Bacillus subtilis rny, Ribonuclease Y

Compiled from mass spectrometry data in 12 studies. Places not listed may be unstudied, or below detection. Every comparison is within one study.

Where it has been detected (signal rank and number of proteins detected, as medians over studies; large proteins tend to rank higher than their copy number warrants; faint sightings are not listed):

• pellicle biofilm  rank 390 of 2500 (1 study)
• spores  rank 360 of 1500 (2 studies, 290 to 420)
• cultured cells  rank 380 of 1600 (9 studies, middle half 300 to 420)